# KCNQ2 Potassium voltage-gated channel subfamily KQT member 2, Homo sapiens

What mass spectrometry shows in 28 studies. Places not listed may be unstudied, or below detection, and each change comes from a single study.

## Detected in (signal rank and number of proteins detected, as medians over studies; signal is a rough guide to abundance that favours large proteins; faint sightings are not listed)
- CA1 region of hippocampus | #800 of 5300 (1 study)
- perirhinal cortex | #1100 of 4900 (1 study)
- entorhinal cortex | #1200 of 4800 (1 study)
- prefrontal cortex | #1900 of 8500 (1 study)
- hippocampus | #1900 of 4200 (3 studies, 780 to 2900)
- iPSC-derived neurons | #3100 of 7600 (2 studies, 2100 to 4100)
- temporal cortex | #2500 of 4800 (2 studies, 1800 to 3200)
- parietal cortex | #2200 of 3700 (1 study)
- brain | #2300 of 3800 (1 study)
- cerebellum | #2300 of 3700 (1 study)
- cerebral cortex | #2900 of 5600 (3 studies, 2400 to 4300)
- dentate gyrus | #3200 of 4900 (1 study)
- substantia nigra | #3200 of 5000 (2 studies, 3100 to 3400)
- white matter | #4100 of 6900 (1 study)
- hippocampal graft (Homo sapiens with Mus musculus) | #4400 of 7600 (1 study)
- iPSC-derived dopaminergic neurons | #4800 of 8800 (1 study)
- induced neurons | #4900 of 8000 (2 studies, 3800 to 6100)

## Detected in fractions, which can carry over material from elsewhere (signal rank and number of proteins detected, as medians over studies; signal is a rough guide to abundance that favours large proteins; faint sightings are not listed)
- angular gyrus, sarkosyl-insoluble fraction | #1300 of 7500 (1 study)
- cerebral cortex, synaptoneurosomes | #1400 of 5400 (1 study)

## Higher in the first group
- cortical organoids (IDMA medium) vs undifferentiated iPSCs — 10-week cortical organoids differentiated from human induced pluripotent stem cells vs human induced pluripotent stem cells (UCLiOO017-A-1 line) — quantified only in IDMA organoid (n=3)
- day 4 vs day 0 of neuronal differentiation — H9 human embryonic stem cells differentiating into induced neurons by NGN2 induction — 3.8-fold (n=2)
- day 6 vs day 0 of neuronal differentiation — H9 human embryonic stem cells differentiating into induced neurons by NGN2 induction — 9.1-fold (n=2)
- day 8 vs day 0 of neuronal differentiation — H9 human embryonic stem cells differentiating into induced neurons by NGN2 induction — 14-fold (n=2)
- day 10 vs day 0 of neuronal differentiation — H9 human embryonic stem cells differentiating into induced neurons by NGN2 induction — 17-fold (n=2)
- day 12 vs day 0 of neuronal differentiation — H9 human embryonic stem cells differentiating into induced neurons by NGN2 induction — 22-fold (n=2)
- day 14 of neuronal induction vs undifferentiated iPSCs — human iPSC-derived cells carrying doxycycline-inducible NGN2, cultured feeder-free — quantified only in Day 14 neurons (n=3)
- day 3 of neuronal differentiation vs undifferentiated iPSCs — human KOLF2.1J iPSCs differentiated into neurons in culture — quantified only in day 3 (n=5)
- day 7 of neuronal differentiation vs undifferentiated iPSCs — human KOLF2.1J iPSCs differentiated into neurons in culture — quantified only in day 7 (n=5)
- day 10 of neuronal differentiation vs undifferentiated iPSCs — human KOLF2.1J iPSCs differentiated into neurons in culture — quantified only in day 10 (n=5)
- day 14 of neuronal differentiation vs undifferentiated iPSCs — human KOLF2.1J iPSCs differentiated into neurons in culture — quantified only in day 14 (n=5); this study has 2 more such comparisons
- day 15 of differentiation vs day 0, wild type — human LUHMES cells differentiated towards neurons in culture — quantified only in WT day 15 (n=3)
- ALKAL2 with lorlatinib vs ALKAL2 alone, 24 h — human NB1 neuroblastoma cells — 1.5-fold (n=2)
- differentiated vs undifferentiated, wild type — human SH-SY5Y neuroblastoma cells — quantified only in Diff WT (n=3)

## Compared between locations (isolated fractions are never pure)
- density fraction 4 (endo-lysosomal-enriched EVs) vs fraction 1 (plasma membrane-enriched EVs) — extracellular vesicles isolated by density gradient from postmortem brain tissue of individuals with Alzheimer's disease — 1.7-fold higher (n=8)